SPG21 Maspardin in Homo sapiens (entries 1 to 265 of 530)

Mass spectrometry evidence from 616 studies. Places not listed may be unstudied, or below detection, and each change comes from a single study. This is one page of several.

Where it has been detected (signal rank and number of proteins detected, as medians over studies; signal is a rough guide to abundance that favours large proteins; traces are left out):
- mature monocyte-derived dendritic cells (Homo sapiens with human herpesvirus 2): rank 670 of 3800 (1 study)
- monocyte-derived mature dendritic cells: rank 780 of 3900 (1 study)
- mature monocyte-derived dendritic cells: rank 800 of 3800 (1 study)
- monocyte-derived mature dendritic cells (Homo sapiens with Human alphaherpesvirus 2): rank 830 of 3900 (1 study)
- retinal pigment epithelium: rank 1200 of 7100 (1 study)
- cholangiocytes: rank 1300 of 7500 (1 study)
- microglia: rank 1400 of 7200 (1 study)
- mature monocyte-derived dendritic cells (Homo sapiens with human herpesvirus 1): rank 1100 of 3800 (1 study)
- monocyte-derived mature dendritic cells (Homo sapiens with Human alphaherpesvirus 1): rank 1200 of 3900 (1 study)
- iPSC-derived microglia: rank 1600 of 6500 (3 studies, 1100 to 1700)
- colorectal tumor: rank 2100 of 10000 (1 study)
- K029A cells: rank 1900 of 6600 (1 study)
- macrophages: rank 1400 of 3600 (2 studies, 1000 to 1700)
- mammary epithelial and breast cancer cell lines: rank 1500 of 4300 (1 study)
- cultured cancer cells: rank 2200 of 8300 (1 study)
- leukemic stem/progenitor cells: rank 2200 of 7800 (1 study)
- iPSC-derived macrophages: rank 1700 of 4500 (4 studies, 1100 to 2500)
- A549 cells (Homo sapiens with Influenza A virus): rank 2300 of 8600 (3 studies, 2000 to 4600)
- EA.hy926 cells: rank 2200 of 7900 (2 studies, 1600 to 2900)
- monocyte-derived macrophages: rank 2000 of 5700 (6 studies, 1400 to 2800)
- foreskin fibroblasts: rank 1900 of 4900 (2 studies, 1700 to 2000)
- lung adenocarcinoma cells: rank 2200 of 7100 (2 studies, 1800 to 2700)
- SNU-C5 cells (Homo sapiens with Escherichia coli): rank 2600 of 9100 (1 study)
- Mono-Mac-6 cells: rank 2100 of 6000 (1 study)
- SNU-C5 cells: rank 2500 of 8000 (1 study)
- LS1034 cells: rank 2400 of 7900 (1 study)
- BT-549 cells: rank 2300 of 7000 (3 studies, 1900 to 3000)
- iPSC-derived retinal pigment epithelium: rank 2400 of 7600 (1 study)
- mobilized peripheral blood CD34+ cells: rank 2600 of 8300 (1 study)
- HL-60 cells: rank 2100 of 5500 (4 studies, 1900 to 2300)
- telencephalic organoids: rank 2200 of 5900 (1 study)
- U937 cells: rank 2200 of 5800 (5 studies, 1900 to 2400)
- THP-1 macrophages: rank 2000 of 4900 (7 studies, 1400 to 2400)
- colon cancer cells: rank 2200 of 6100 (1 study)
- TEX cells: rank 2400 of 6800 (1 study)
- NCI-H660 cells: rank 2800 of 9500 (1 study)
- pancreatic stroma: rank 2100 of 5300 (1 study)
- HCCLM3 cells: rank 2200 of 5800 (1 study)
- WM239A cells: rank 2500 of 7200 (1 study)
- lymphoma cell lines: rank 2800 of 9100 (1 study)
- low-density neutrophils: rank 1700 of 3200 (1 study)
- neutrophils: rank 1700 of 3200 (3 studies, 1500 to 1700)
- MCF7 and T47D cells: rank 2500 of 7400 (1 study)
- monocytes (Homo sapiens with Zika virus): rank 1600 of 2800 (1 study)
- ML-2 cells: rank 2300 of 5800 (1 study)
- MM6 cells: rank 2300 of 5900 (1 study)
- SK-MEL-2 cells: rank 2400 of 6600 (1 study)
- KBM-7 cells: rank 2600 of 7500 (1 study)
- monocytes: rank 1800 of 3400 (2 studies, 1500 to 2000)
- OV231 cells: rank 2600 of 7200 (1 study)
- HAP1 cells: rank 2600 of 7100 (10 studies, middle half 2200 to 2800)
- kidney tubular epithelial cells: rank 2900 of 9200 (1 study)
- PL-21 cells: rank 2300 of 5700 (1 study)
- T47D cells: rank 2300 of 5900 (3 studies, 2200 to 3300)
- PLB-985 cells: rank 2400 of 5900 (1 study)
- limbal epithelial stem cells: rank 2000 of 4100 (1 study)
- U2OS cells: rank 2500 of 6600 (13 studies, middle half 2300 to 3000)
- Flp-In T-REx 293 cells: rank 2900 of 8300 (1 study)
- cultured adipocytes: rank 2500 of 6000 (1 study)
- Tig120 fibroblasts: rank 1900 of 3500 (1 study)
- HEL cells: rank 2400 of 5500 (1 study)
- QBI-293 cells: rank 2700 of 7000 (1 study)
- keratinocytes: rank 2300 of 4900 (1 study)
- peripheral blood leukemia cells: rank 2500 of 5600 (3 studies, 2200 to 2800)
- myospheres: rank 1600 of 2500 (1 study)
- gingival fibroblasts (Homo sapiens with Human alphaherpesvirus 1): rank 2400 of 5200 (1 study)
- cortical organoids: rank 2300 of 4800 (1 study)
- OE33 cells: rank 2500 of 5500 (1 study)
- RC-K8 cells: rank 3000 of 7800 (1 study)
- U1 cells (Homo sapiens with Human immunodeficiency virus 1): rank 2700 of 6400 (1 study)
- THP-1 macrophages (Homo sapiens with Vaccinia virus): rank 2800 of 7200 (1 study)
- differentiated neural progenitor cells: rank 2600 of 5900 (1 study)
- PANC-1 cells: rank 2800 of 7200 (4 studies, 2400 to 3900)
- HT-29 cells: rank 2900 of 7500 (5 studies, 1800 to 4500)
- skin tumor: rank 2700 of 6500 (1 study)
- peripheral blood AML blasts: rank 2500 of 5500 (1 study)
- N/TERT-1 keratinocytes: rank 2800 of 6900 (1 study)
- ES-2 cells: rank 2300 of 4800 (1 study)
- brain microvascular endothelial cells: rank 2500 of 5300 (3 studies, 2200 to 2600)
- H1299 cells: rank 2900 of 7500 (2 studies, 2600 to 3300)
- blood neutrophils: rank 2100 of 4000 (7 studies, 1700 to 2700)
- circulating osteoprogenitor cells: rank 1800 of 2900 (1 study)
- kidney endothelial cells: rank 3200 of 8500 (1 study)
- GAMG cells: rank 2900 of 7000 (2 studies, 1900 to 3800)
- SKM-1 cells: rank 2700 of 6000 (1 study)
- A549 cells: rank 2800 of 6900 (21 studies, middle half 2400 to 3400)
- astrocytes: rank 2400 of 4800 (2 studies, 2100 to 2600)
- valve interstitial cells: rank 3000 of 7600 (1 study)
- SIG-M5 cells: rank 2600 of 5800 (1 study)
- 1321N1 cells: rank 3600 of 11000 (1 study)
- adipose tissue mast cells: rank 1900 of 3000 (1 study)
- PEO1 cells: rank 2700 of 6300 (1 study)
- KM12 cells: rank 2300 of 4300 (1 study)
- kidney tubulointerstitium: rank 2900 of 6800 (1 study)
- NCI-H1568 cells: rank 2900 of 7200 (1 study)
- OECM-1 cells: rank 2800 of 6700 (1 study)
- prostate cancer organoids: rank 2900 of 7100 (1 study)
- sputum: rank 1800 of 2600 (1 study)
- HPNE cells: rank 2500 of 4900 (1 study)
- A375R cells: rank 2600 of 5600 (1 study)
- A549-hACE2 cells: rank 2900 of 6700 (1 study)
- aortic endothelial cells: rank 2800 of 6100 (2 studies, 1900 to 3600)
- OCI-AML5 cells: rank 2700 of 5900 (1 study)
- bronchoalveolar lavage fluid: rank 2400 of 4600 (1 study)
- cardiac endothelial cells: rank 3200 of 8400 (1 study)
- iPSC-derived dopaminergic neurons: rank 3300 of 8800 (1 study)
- skin fibroblasts: rank 2400 of 4400 (5 studies, 1800 to 4300)
- osteoblasts: rank 3000 of 7100 (1 study)
- SW620 cells: rank 2900 of 6800 (3 studies, 2200 to 5100)
- iPSC-derived midbrain dopaminergic neurons: rank 2900 of 6800 (2 studies, 2800 to 3100)
- MCF-7 cells: rank 2900 of 6400 (19 studies, middle half 2300 to 3400)
- blood platelets: rank 2300 of 4100 (1 study)
- skin mast cells: rank 1900 of 2900 (1 study)
- blood outgrowth endothelial cells: rank 3300 of 8300 (1 study)
- A431 cells: rank 3200 of 8000 (2 studies, 2300 to 4100)
- coronary artery smooth muscle cells: rank 2200 of 3700 (2 studies, 1900 to 2500)
- pericytes: rank 2900 of 6500 (1 study)
- A549-ACE2 cells (Homo sapiens with Severe acute respiratory syndrome-related coronavirus): rank 2700 of 5700 (1 study)
- differentiated neurons: rank 2100 of 3200 (1 study)
- bile duct: rank 2500 of 4600 (1 study)
- OCI-Ly1 cells: rank 3300 of 7900 (1 study)
- SK-MEL-28 cells: rank 3800 of 11000 (1 study)
- BE(2)-C cells: rank 3200 of 7400 (1 study)
- MelJuSo cells: rank 3000 of 6700 (1 study)
- brain endothelial cells: rank 3400 of 8500 (1 study)
- EOL-1 cells: rank 2800 of 5900 (1 study)
- placenta barrier model: rank 3100 of 7000 (1 study)
- kidney: rank 2700 of 5400 (2 studies, 2600 to 2800)
- OCI-AML3 cells: rank 2400 of 4300 (3 studies, 2100 to 2500)
- CaOV3 cells: rank 2600 of 5000 (1 study)
- KG-1 cells: rank 2900 of 6000 (1 study)
- SUM159PT cells: rank 2900 of 6000 (2 studies, 2600 to 3100)
- OCI-AML2 cells: rank 2700 of 5200 (2 studies, 2500 to 2900)
- MOLM-13 cells: rank 2800 of 5800 (3 studies, 2500 to 3100)
- H460 cells: rank 3000 of 6500 (1 study)
- JHOC-5 cells: rank 3100 of 6900 (2 studies, 2800 to 3400)
- Ewing sarcoma xenograft tumors (Homo sapiens with Mus musculus): rank 2800 of 5600 (1 study)
- A549-hACE2 cells (Homo sapiens with Severe acute respiratory syndrome coronavirus 2): rank 3100 of 6700 (1 study)
- NCI-H292 cells: rank 2900 of 6000 (1 study)
- adrenal gland: rank 3100 of 6900 (2 studies, 2500 to 3800)
- MUTZ-3 cells: rank 2400 of 4200 (1 study)
- GP2d cells: rank 3000 of 6200 (1 study)
- UM-UC-3 cells: rank 2700 of 5200 (1 study)
- lung endothelial cells: rank 3500 of 8500 (1 study)
- tumor pericytes: rank 2800 of 5600 (1 study)
- MEL202 R625G-DEG cells: rank 3400 of 7900 (1 study)
- A375 cells: rank 3000 of 6200 (10 studies, middle half 2600 to 3100)
- HT-1080 cells: rank 3100 of 6600 (4 studies, 1100 to 3900)
- THP-1 cells (Homo sapiens with Mycobacterium marinum): rank 2100 of 3100 (1 study)
- liver endothelial cells: rank 3500 of 8400 (1 study)
- NB4 cells: rank 2700 of 4900 (2 studies, 2000 to 3400)
- skin: rank 2800 of 5300 (2 studies, 2500 to 3100)
- ME-1 cells: rank 2900 of 5800 (1 study)
- iPSC-derived neuronal cells: rank 3400 of 7600 (1 study)
- bladder cancer cell lines: rank 2700 of 4900 (1 study)
- melanoma: rank 3300 of 7400 (2 studies, 2600 to 4000)
- cervical squamous cell carcinoma cells: rank 3100 of 6300 (1 study)
- skeletal muscle myotubes: rank 2300 of 3400 (2 studies, 2200 to 2300)
- pancreatic islets: rank 3200 of 6900 (1 study)
- 451Lu cells: rank 2400 of 4000 (1 study)
- stem cell-derived cerebral organoids: rank 2900 of 5600 (1 study)
- pancreatic duct-like organoids: rank 2400 of 3900 (1 study)
- ovarian clear cell carcinoma cells: rank 3000 of 6100 (1 study)
- pancreatic neuroendocrine neoplasm: rank 3200 of 7000 (1 study)
- A549 cells (Homo sapiens with Influenza B virus): rank 2800 of 5300 (1 study)
- liver metastasis: rank 3300 of 7000 (1 study)
- hepatic stellate cells: rank 3100 of 6400 (1 study)
- SH-SY5Y cells: rank 3400 of 7500 (9 studies, middle half 2900 to 3700)
- AML cells: rank 3000 of 5800 (4 studies, 2400 to 3200)
- THP-1 cells: rank 3000 of 5900 (12 studies, middle half 2700 to 3400)
- HUVEC: rank 3700 of 8900 (2 studies, 3200 to 4200)
- UT-7 cells: rank 3000 of 5900 (1 study)
- iPSC-derived cardiomyocytes: rank 4100 of 11000 (1 study)
- Calu-3 cells: rank 3400 of 7400 (2 studies, 3100 to 3700)
- A2780 cells: rank 3400 of 7300 (3 studies, 3100 to 3400)
- 293T cells: rank 3400 of 7600 (1 study)
- OV81.2 cells: rank 3400 of 7200 (1 study)
- neural stem cells: rank 3600 of 8400 (2 studies, 3500 to 3700)
- Flp-In 293 cells: rank 3500 of 7700 (1 study)
- 293T cells (Homo sapiens with Severe acute respiratory syndrome coronavirus 2): rank 3500 of 7600 (1 study)
- T-REx-293 cells: rank 3800 of 8900 (1 study)
- SK-OV-3 cells: rank 2800 of 4900 (1 study)
- BT-20 cells: rank 3600 of 8100 (1 study)
- GSC456 glioblastoma stem cells: rank 3300 of 7000 (1 study)
- jejunal enteroids: rank 3300 of 6700 (1 study)
- SaOS-2 cells: rank 3400 of 7000 (1 study)
- SW480 cells: rank 3600 of 8200 (4 studies, 3400 to 5000)
- exocrine pancreas parenchyma: rank 3100 of 5900 (1 study)
- lung tumor: rank 3300 of 6600 (3 studies, 3200 to 4300)
- Calu-3 cells (Homo sapiens with Severe acute respiratory syndrome coronavirus 2): rank 3500 of 7400 (4 studies, 2700 to 3700)
- U251 cells: rank 3000 of 5400 (3 studies, 2500 to 3200)
- pheochromocytoma cells: rank 2400 of 3600 (1 study)
- 3D bone model: rank 2300 of 3300 (1 study)
- Huh7 cells (Homo sapiens with Severe acute respiratory syndrome coronavirus 2): rank 3500 of 7600 (1 study)
- prostate cancer cells: rank 3700 of 8400 (2 studies, 3200 to 4200)
- CD4+ T cells: rank 3600 of 7700 (2 studies, 2900 to 4200)
- astrocytes (Homo sapiens with Human immunodeficiency virus 1 with Severe acute respiratory syndrome coronavirus 2): rank 3000 of 5600 (1 study)
- dermal microvascular endothelial cells: rank 3300 of 6700 (2 studies, 2600 to 4100)
- AML blasts: rank 3100 of 5800 (2 studies, 2300 to 3900)
- pelvis bone marrow: rank 3000 of 5500 (1 study)
- Caco-2 cells (Homo sapiens with Severe acute respiratory syndrome coronavirus 2): rank 3500 of 7400 (1 study)
- T2 cells: rank 2800 of 4700 (1 study)
- organotypic epidermis: rank 3300 of 6700 (1 study)
- Caco-2 cells: rank 3500 of 7400 (1 study)
- MM.1S cells: rank 3400 of 6800 (5 studies, 2600 to 5600)
- SET-2 cells: rank 3200 of 5900 (1 study)
- A549-ACE2 cells: rank 3200 of 6000 (2 studies, 3000 to 3400)
- anterior lens capsule: rank 3000 of 5500 (1 study)
- fibroblasts: rank 3400 of 6800 (5 studies, 2200 to 4200)
- A549 cells (Homo sapiens with Simian adenovirus Y25 with Severe acute respiratory syndrome coronavirus 2): rank 3300 of 6400 (1 study)
- liver sinusoidal endothelial cells: rank 3400 of 6800 (1 study)
- A549-ACE2 cells (Homo sapiens with Severe acute respiratory syndrome coronavirus 2): rank 3200 of 6000 (2 studies, 2700 to 3700)
- HEK293T cells: rank 3500 of 7100 (20 studies, middle half 3000 to 3800)
- astrocytes (Homo sapiens with Severe acute respiratory syndrome coronavirus 2): rank 3100 of 5600 (1 study)
- Kasumi-1 cells: rank 2800 of 4500 (3 studies, 2700 to 2900)
- KG-1a cells: rank 3200 of 6000 (1 study)
- fibroblasts (Homo sapiens with human cytomegalovirus): rank 3400 of 6600 (1 study)
- DAOY cells: rank 3200 of 5900 (2 studies)
- pancreas: rank 3300 of 6400 (2 studies, 2900 to 3700)
- LM3 cells: rank 3000 of 5300 (1 study)
- T24 cells: rank 3700 of 7700 (2 studies, 3200 to 4100)
- HCT116 cells: rank 3400 of 6700 (17 studies, middle half 2800 to 3600)
- synovial membrane: rank 3500 of 7000 (1 study)
- CD34+ bone marrow cells: rank 2700 of 4100 (1 study)
- A673 cells: rank 3200 of 5900 (2 studies, 2700 to 3800)
- LX-2 cells: rank 3600 of 7300 (2 studies, 3300 to 3900)
- 2-cell embryo: rank 3300 of 6100 (1 study)
- 1BR3-hTERT cells: rank 3600 of 7400 (1 study)
- HEK293 cells: rank 3600 of 7200 (25 studies, middle half 3000 to 4400)
- MDA-MB-231 cells: rank 3400 of 6400 (13 studies, middle half 2800 to 4200)
- mesangial cells: rank 3500 of 6800 (1 study)
- AC16 cells: rank 3400 of 6500 (2 studies, 2800 to 4000)
- peripheral blood leukocytes: rank 2700 of 4100 (1 study)
- ovarian tumor: rank 3600 of 7300 (3 studies, 3100 to 4500)
- hTERT RPE-1 cells: rank 3700 of 7800 (2 studies, 2900 to 4600)
- H441 cells: rank 3700 of 7700 (2 studies)
- H4 cells: rank 3000 of 5100 (1 study)
- LNCaP cells: rank 3400 of 6300 (5 studies, 2100 to 3900)
- NIH:OVCAR-3 cells: rank 3000 of 4900 (1 study)
- Ewing sarcoma cells: rank 3700 of 7300 (1 study)
- pancreatic stellate cells: rank 2800 of 4200 (1 study)
- SK-MEL-239 cells: rank 2900 of 4700 (1 study)
- RKO cells: rank 3600 of 7000 (5 studies, 2600 to 4100)
- Capan-2 cells: rank 3000 of 4900 (1 study)
- pelvis: rank 3200 of 5400 (1 study)
- Merkel cell carcinoma xenograft tumor (Homo sapiens with Mus musculus): rank 4400 of 11000 (1 study)
- osteosarcoma cells: rank 3600 of 7100 (1 study)
- K562 cells: rank 3600 of 6900 (17 studies, middle half 3300 to 4000)
- OVCAR-3 cells: rank 4000 of 8700 (2 studies, 3500 to 4500)
- bone marrow mesenchymal stromal cells: rank 3300 of 5800 (1 study)
- MOLT-4 cells: rank 3400 of 6100 (1 study)
- pericytes (Homo sapiens with Human immunodeficiency virus 1 with Severe acute respiratory syndrome coronavirus 2): rank 3500 of 6500 (1 study)
- HK-2 cells (Homo sapiens with Severe acute respiratory syndrome coronavirus 2): rank 2900 of 4300 (1 study)
- MIA PaCa-2 cells: rank 3400 of 6100 (7 studies, 2700 to 4800)
- OVSAHO cells: rank 3100 of 5000 (1 study)
- embryoid bodies: rank 3700 of 7200 (1 study)
- Jurkat cells: rank 3600 of 6800 (11 studies, middle half 2800 to 4200)
- KM12C cells: rank 3600 of 6800 (1 study)
- IGROV1 cells: rank 3100 of 5200 (1 study)
- mammary xenograft tumor (Homo sapiens with Mus musculus): rank 3900 of 8100 (1 study)
- breast tumor: rank 3600 of 6700 (1 study)
- bronchial epithelial cells: rank 3200 of 5500 (1 study)
- HaCaT cells: rank 4200 of 9000 (2 studies, 3900 to 4500)
- NB1 cells: rank 4000 of 8300 (2 studies, 3600 to 4400)
- EBC-1 cells: rank 3700 of 7100 (1 study)